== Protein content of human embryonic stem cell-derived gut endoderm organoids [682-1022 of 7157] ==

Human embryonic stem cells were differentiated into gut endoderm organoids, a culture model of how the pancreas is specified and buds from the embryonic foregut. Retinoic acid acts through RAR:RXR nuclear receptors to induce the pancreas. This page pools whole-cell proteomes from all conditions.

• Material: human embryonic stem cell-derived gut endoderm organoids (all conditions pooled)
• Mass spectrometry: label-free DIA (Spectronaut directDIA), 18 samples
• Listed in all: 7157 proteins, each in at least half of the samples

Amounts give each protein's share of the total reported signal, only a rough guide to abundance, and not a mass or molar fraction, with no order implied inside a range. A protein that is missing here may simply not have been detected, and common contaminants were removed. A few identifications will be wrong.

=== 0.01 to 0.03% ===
gene	name
AASDHPPT	L-aminoadipate-semialdehyde dehydrogenase-phosphopantetheinyl transferase
ABCF1	ATP-binding cassette sub-family F member 1
ACAA2	3-ketoacyl-CoA thiolase, mitochondrial
ACLY	ATP-citrate synthase
ACOT7	Cytosolic acyl coenzyme A thioester hydrolase
ACP1	Low molecular weight phosphotyrosine protein phosphatase
ACTA2	Actin, aortic smooth muscle
ACTR1A	Alpha-centractin
ADAR	Double-stranded RNA-specific adenosine deaminase
ADD1	Alpha-adducin
AGL	Glycogen debranching enzyme
AGO1	Protein argonaute-1
AK2	Adenylate kinase 2, mitochondrial
ALDH6A1	Methylmalonate-semialdehyde/malonate-semialdehyde dehydrogenase [acylating], mitochondrial
AP2A2	AP-2 complex subunit alpha-2
AP2B1	Isoform of P63010, AP complex subunit beta
AP2M1	AP-2 complex subunit mu
API5	Apoptosis inhibitor 5
APMAP	Adipocyte plasma membrane-associated protein
AQR	RNA helicase aquarius
ARCN1	Coatomer subunit delta
ARF5	ADP-ribosylation factor 5
ARGLU1	Arginine and glutamate-rich protein 1
ARL3	ADP-ribosylation factor-like protein 3
ARPC4	Actin-related protein 2/3 complex subunit 4
ARPC5	Actin-related protein 2/3 complex subunit 5
ARPC5L	Actin-related protein 2/3 complex subunit 5-like protein
ATAD3A	ATPase family AAA domain-containing protein 3A
ATP1B1	Sodium/potassium-transporting ATPase subunit beta-1
ATP2A2	Sarcoplasmic/endoplasmic reticulum calcium ATPase 2
ATP2B1	Plasma membrane calcium-transporting ATPase 1
ATP5PB	ATP synthase peripheral stalk subunit b, mitochondrial
ATP5PD	ATP synthase peripheral stalk subunit d, mitochondrial
ATP6V1B2	V-type proton ATPase subunit B, brain isoform
ATP6V1E1	V-type proton ATPase subunit E 1
ATXN10	Ataxin-10
BAG6	Large proline-rich protein BAG6
BASP1	Brain acid soluble protein 1
BAX	Apoptosis regulator BAX
BCAS2	Pre-mRNA-splicing factor SPF27
BCL2L2	Bcl-2-like protein 2
BLTP3A	Bridge-like lipid transfer protein family member 3A
BLVRA	Biliverdin reductase A
BOLA2	BolA-like protein 2
BTF3	Transcription factor BTF3
BUB3	Mitotic checkpoint protein BUB3
BZW1	eIF5-mimic protein 2
BZW2	eIF5-mimic protein 1
CAD	Multifunctional protein CAD
CAP1	Adenylyl cyclase-associated protein 1
CAPG	Macrophage-capping protein
CAPZA1	F-actin-capping protein subunit alpha-1
CBFB	Core-binding factor subunit beta
CCAR1	Cell division cycle and apoptosis regulator protein 1
CCDC186	Coiled-coil domain-containing protein 186
CDC34	Ubiquitin-conjugating enzyme E2 R1
CDH2	Cadherin-2
CDK1	Cyclin-dependent kinase 1
CHD1L	Chromodomain-helicase-DNA-binding protein 1-like
CHD4	Isoform of Q14839, DNA helicase
CHERP	Isoform of Q8IWX8, Calcium homeostasis endoplasmic reticulum protein
CHMP4B	Charged multivesicular body protein 4b
CHORDC1	Cysteine and histidine-rich domain-containing protein 1
CIAPIN1	Anamorsin
CNOT1	CCR4-NOT transcription complex subunit 1
COPB2	Coatomer subunit beta'
CPSF1	Cleavage and polyadenylation specificity factor subunit 1
CRMP1	Dihydropyrimidinase-related protein 1
CSNK2A2	Casein kinase II subunit alpha'
CST1	Cystatin-SN
CSTF1	Cleavage stimulation factor subunit 1
CTNND1	Isoform of O60716, Catenin delta-1
CTPS1	CTP synthase 1
CTSB	Cathepsin B
CTSV	Cathepsin L2
CUL3	Cullin-3
CYB5R3	NADH-cytochrome b5 reductase 3
DAP	Death-associated protein 1
DCTN2	Dynactin subunit 2
DCTPP1	dCTP pyrophosphatase 1
DDAH2	Putative hydrolase DDAH2
DDX21	Nucleolar RNA helicase 2
DDX42	ATP-dependent RNA helicase DDX42
DDX47	Probable ATP-dependent RNA helicase DDX47
DDX6	Probable ATP-dependent RNA helicase DDX6
DEK	Protein DEK
DKC1	H/ACA ribonucleoprotein complex subunit DKC1
DLST	Dihydrolipoyllysine-residue succinyltransferase component of 2-oxoglutarate dehydrogenase complex, mitochondrial
DNAJA2	DnaJ homolog subfamily A member 2
DNAJB1	DnaJ homolog subfamily B member 1
DNAJB11	DnaJ homolog subfamily B member 11
DNAJC21	DnaJ homolog subfamily C member 21
DNMT1	DNA (cytosine-5)-methyltransferase 1
DNMT3A	DNA (cytosine-5)-methyltransferase 3A
DPP3	Dipeptidyl peptidase 3
DTYMK	Thymidylate kinase
DYNLL1	Dynein light chain 1, cytoplasmic
EEF1A2	Elongation factor 1-alpha 2
EI24	Etoposide-induced protein 2.4 homolog
EIF1	Eukaryotic translation initiation factor 1
EIF1AY	Eukaryotic translation initiation factor 1A, Y-chromosomal
EIF3H	Eukaryotic translation initiation factor 3 subunit H
EIF4A3	Eukaryotic initiation factor 4A-III
EIF4E	Eukaryotic translation initiation factor 4E
ELOC	Elongin-C
EMD	Emerin
ENSG00000260342	ENSG00000260342 readthrough, 40S ribosomal protein S15a
EPRS1	Bifunctional glutamate/proline--tRNA ligase
ERLIN2	Erlin-2
EWSR1	RNA-binding protein EWS
EXOSC4	Exosome complex component RRP41
EXOSC9	Exosome complex component RRP45
F11R	Junctional adhesion molecule A
FABP5	Fatty acid-binding protein 5
FAM50A	Protein FAM50A
FARSA	Phenylalanine--tRNA ligase alpha subunit
FBLN1	Fibulin-1
FDPS	Farnesyl pyrophosphate synthase
FKBP10	Peptidyl-prolyl cis-trans isomerase FKBP10
FKBP1A	Peptidyl-prolyl cis-trans isomerase FKBP1A
GAA	Lysosomal alpha-glucosidase
GINS3	DNA replication complex GINS protein PSF3
GOLM1	Golgi membrane protein 1
GORASP2	Golgi reassembly-stacking protein 2
H2AX	Histone H2AX
H2AZ1/H2AZ2	Histone H2A.Z
H3-3A	Histone H3.3
HARS1	Histidine--tRNA ligase, cytoplasmic
HCFC1	Host cell factor 1
HDGF	Hepatoma-derived growth factor
HDGFL2	Hepatoma-derived growth factor-related protein 2
HEXA	Beta-hexosaminidase subunit alpha
HEXIM1	Protein HEXIM1
HM13	Signal peptide peptidase
HNRNPF	Heterogeneous nuclear ribonucleoprotein F
HNRNPLL	Isoform of Q8WVV9, Heterogeneous nuclear ribonucleoprotein L-like
HNRNPUL1	Heterogeneous nuclear ribonucleoprotein U-like protein 1
IDE	Insulin-degrading enzyme
IDH2	Isocitrate dehydrogenase [NADP], mitochondrial
IGF2R	Cation-independent mannose-6-phosphate receptor
IMMT	MICOS complex subunit MIC60
ISYNA1	Inositol-3-phosphate synthase 1
JPT2	Jupiter microtubule associated homolog 2
KARS1	Lysine--tRNA ligase
KIF5C	Kinesin heavy chain isoform 5C
KTN1	Kinectin
LAMA1	Laminin subunit alpha-1
LAMB1	Laminin subunit beta-1
LAMP1	Lysosome-associated membrane glycoprotein 1
LARS1	Leucine--tRNA ligase, cytoplasmic
LEMD2	LEM domain-containing protein 2
LIG3	DNA ligase 3
LIN7A	Protein lin-7 homolog A
LIN7C	Protein lin-7 homolog C
LMAN1	Protein ERGIC-53
LSM12	Protein LSM12
LSM3	U6 snRNA-associated Sm-like protein LSm3
LSM8	U6 snRNA-associated Sm-like protein LSm8
LUC7L3	Luc7-like protein 3
LUZP1	Leucine zipper protein 1
MAGOHB	Protein mago nashi homolog 2
MANF	Mesencephalic astrocyte-derived neurotrophic factor
MAP4	Isoform of P27816, Microtubule-associated protein
MARCKS	Myristoylated alanine-rich C-kinase substrate
MARCKSL1	MARCKS-related protein
MBD3	Methyl-CpG-binding domain protein 3
MFF	Mitochondrial fission factor
MOV10	Helicase MOV-10
MRPS28	Small ribosomal subunit protein bS1m
MTA1	Metastasis-associated protein MTA1
MTCH2	Mitochondrial carrier homolog 2
MTREX	Exosome RNA helicase MTR4
MYO1B	Unconventional myosin-Ib
MYO6	Unconventional myosin-VI
NAA15	Isoform of Q9BXJ9, N-alpha-acetyltransferase 15, NatA auxiliary subunit
NCLN	BOS complex subunit NCLN
NDEL1	Nuclear distribution protein nudE-like 1
NEDD4L	E3 ubiquitin-protein ligase NEDD4-like
NIPSNAP1	Protein NipSnap homolog 1
NOC2L	Nucleolar complex protein 2 homolog
NOL4L	Nucleolar protein 4-like
NOLC1	Nucleolar and coiled-body phosphoprotein 1
NOP2	28S rRNA (cytosine(4447)-C(5))-methyltransferase
NOP58	Nucleolar protein 58
NPTN	Neuroplastin
NSDHL	Sterol-4-alpha-carboxylate 3-dehydrogenase, decarboxylating
NSFL1C	NSFL1 cofactor p47
NSUN2	RNA cytosine C(5)-methyltransferase NSUN2
NT5DC1	5'-nucleotidase domain-containing protein 1
NTPCR	Cancer-related nucleoside-triphosphatase
NUCB2	Nucleobindin-2
NUMA1	Nuclear mitotic apparatus protein 1
NUP50	Nuclear pore complex protein Nup50
NUP62	Nuclear pore glycoprotein p62
NUP93	Nuclear pore complex protein Nup93
OCIAD1	OCIA domain-containing protein 1
PABPC4	Polyadenylate-binding protein 4
PAFAH1B1	Platelet-activating factor acetylhydrolase IB subunit beta
PAK2	Serine/threonine-protein kinase PAK 2
PCBD1	Pterin-4-alpha-carbinolamine dehydratase
PCNP	PEST proteolytic signal-containing nuclear protein
PDCD11	Protein RRP5 homolog
PDCD6IP	Programmed cell death 6-interacting protein
PDLIM7	PDZ and LIM domain protein 7
PDXDC1	Pyridoxal-dependent decarboxylase domain-containing protein 1
PFKL	ATP-dependent 6-phosphofructokinase, liver type
PFKM	ATP-dependent 6-phosphofructokinase, muscle type
PIN1	Peptidyl-prolyl cis-trans isomerase NIMA-interacting 1
PITPNA	Phosphatidylinositol transfer protein alpha isoform
PITPNB	Phosphatidylinositol transfer protein beta isoform
PLPBP	Pyridoxal phosphate homeostasis protein
PNP	Purine nucleoside phosphorylase
PNPO	Pyridoxine-5'-phosphate oxidase
PPFIA1	Liprin-alpha-1
PPFIBP2	Liprin-beta-2
PPIG	Peptidyl-prolyl cis-trans isomerase G
PPP1R8	Nuclear inhibitor of protein phosphatase 1
PRCP	Lysosomal Pro-X carboxypeptidase
PRKCD	Protein kinase C delta type
PRPF40A	Pre-mRNA-processing factor 40 homolog A
PRPSAP2	Phosphoribosyl pyrophosphate synthase-associated protein 2
PRRC2C	Protein PRRC2C
PSMA3	Proteasome subunit alpha type-3
PSMA6	Proteasome subunit alpha type-6
PSMB4	Proteasome subunit beta type-4
PSMB7	Proteasome subunit beta type-7
PSMD4	26S proteasome non-ATPase regulatory subunit 4
PSMD7	26S proteasome non-ATPase regulatory subunit 7
PSMD9	26S proteasome non-ATPase regulatory subunit 9
PSME1	Proteasome activator complex subunit 1
PTMA	Prothymosin alpha
PTPA	Serine/threonine-protein phosphatase 2A activator
PUS1	Pseudouridylate synthase 1 homolog
PXDN	Peroxidasin homolog
PYGB	Glycogen phosphorylase, brain form
QKI	KH domain-containing RNA-binding protein QKI
QPRT	Nicotinate-nucleotide pyrophosphorylase [carboxylating]
RAB14	Ras-related protein Rab-14
RAE1	mRNA export factor RAE1
RALB	Ras-related protein Ral-B
RAP1B	Ras-related protein Rap-1b
RAVER1	Ribonucleoprotein PTB-binding 1
RBM12	RNA-binding protein 12
RBM25	RNA-binding protein 25
RCC1	Regulator of chromosome condensation
RFC4	Replication factor C subunit 4
RGPD5	RANBP2-like and GRIP domain-containing protein 5/6
RPL30	Large ribosomal subunit protein eL30
RPL31	Large ribosomal subunit protein eL31
RPL36	Large ribosomal subunit protein eL36
RPL36A	Large ribosomal subunit protein eL42
RPL36AL	Ribosomal protein eL42-like
RPL37A	Large ribosomal subunit protein eL43
RPRD1B	Regulation of nuclear pre-mRNA domain-containing protein 1B
RPS29	Small ribosomal subunit protein uS14
RRM1	Ribonucleoside-diphosphate reductase large subunit
RRP1B	Ribosomal RNA processing protein 1 homolog B
RRP9	U3 small nucleolar RNA-interacting protein 2
RTCB	RNA-splicing ligase RtcB homolog
RTN3	Reticulon-3
RUVBL2	RuvB-like 2
S100A13	Protein S100-A13
SAE1	SUMO-activating enzyme subunit 1
SAR1A	Small COPII coat GTPase SAR1A
SARS1	Serine--tRNA ligase, cytoplasmic
SDF4	45 kDa calcium-binding protein
SEC23A	Protein transport protein Sec23A
SEC23B	Protein transport protein Sec23B
SEC31A	Protein transport protein Sec31A
SEC61B	Protein transport protein Sec61 subunit beta
SF3A2	Splicing factor 3A subunit 2
SFXN1	Sideroflexin-1
SGTA	Small glutamine-rich tetratricopeptide repeat-containing protein alpha
SHMT2	Serine hydroxymethyltransferase, mitochondrial
SLC25A1	Tricarboxylate transport protein, mitochondrial
SLC25A13	Electrogenic aspartate/glutamate antiporter SLC25A13, mitochondrial
SLC25A5	ADP/ATP translocase 2
SMARCA1	SWI/SNF-related matrix-associated actin-dependent regulator of chromatin subfamily A member 1
SMARCA4	SWI/SNF-related matrix-associated actin-dependent regulator of chromatin subfamily A member 4
SMC1A	Structural maintenance of chromosomes protein 1A
SMC2	Structural maintenance of chromosomes protein 2
SMC4	Structural maintenance of chromosomes protein 4
SNRNP40	U5 small nuclear ribonucleoprotein 40 kDa protein
SNU13	NHP2-like protein 1
SNW1	SNW domain-containing protein 1
SNX3	Sorting nexin-3
SPCS2	Signal peptidase complex subunit 2
SRI	Sorcin
SRM	Spermidine synthase
SRP14	Signal recognition particle 14 kDa protein
SRSF5	Serine/arginine-rich splicing factor 5
SSBP1	Single-stranded DNA-binding protein, mitochondrial
SUGT1	Protein SGT1 homolog
SURF4	Surfeit locus protein 4
TAF15	TATA-binding protein-associated factor 2N
TALDO1	Transaldolase
TBCB	Tubulin-folding cofactor B
TCERG1	Transcription elongation regulator 1
TCOF1	Treacle protein
TDP2	Tyrosyl-DNA phosphodiesterase 2
TECR	Very-long-chain enoyl-CoA reductase
THOP1	Thimet oligopeptidase
TM9SF3	Transmembrane 9 superfamily member 3
TMED4	Transmembrane emp24 domain-containing protein 4
TMOD3	Tropomodulin-3
TMPRSS13	Transmembrane protease serine 13
TOP1	DNA topoisomerase 1
TOP2B	DNA topoisomerase 2-beta
TP53BP1	TP53-binding protein 1
TPD52L2	Tumor protein D54
TPP2	Tripeptidyl-peptidase 2
TSN	Translin
TSR1	Pre-rRNA-processing protein TSR1 homolog
TTLL12	Tubulin--tyrosine ligase-like protein 12
TUFM	Elongation factor Tu, mitochondrial
TXNDC5	Thioredoxin domain-containing protein 5
UBA2	SUMO-activating enzyme subunit 2
UBE2H	Ubiquitin-conjugating enzyme E2 H
UBE2M	NEDD8-conjugating enzyme Ubc12
UBQLN1	Ubiquilin-1
UBXN1	UBX domain-containing protein 1
UFC1	Ubiquitin-fold modifier-conjugating enzyme 1
UFD1	Ubiquitin recognition factor in ER-associated degradation protein 1
UQCRC2	Cytochrome b-c1 complex subunit 2, mitochondrial
USO1	General vesicular transport factor p115
USP10	Ubiquitin carboxyl-terminal hydrolase 10
USP5	Ubiquitin carboxyl-terminal hydrolase 5
VAMP8	Vesicle-associated membrane protein 8
VAPB	Vesicle-associated membrane protein-associated protein B/C
VARS1	Valine--tRNA ligase
VASP	Vasodilator-stimulated phosphoprotein
VAT1	Synaptic vesicle membrane protein VAT-1 homolog
VDAC1	Non-selective voltage-gated ion channel VDAC1
VDAC3	Non-selective voltage-gated ion channel VDAC3
VIL1	Villin-1
VPS29	Vacuolar protein sorting-associated protein 29
VWA5A	von Willebrand factor A domain-containing protein 5A
YARS1	Tyrosine--tRNA ligase, cytoplasmic
YLPM1	YLP motif-containing protein 1
YWHAB	14-3-3 protein beta/alpha
ZNF66	Isoform of Q6ZN08, Putative zinc finger protein 66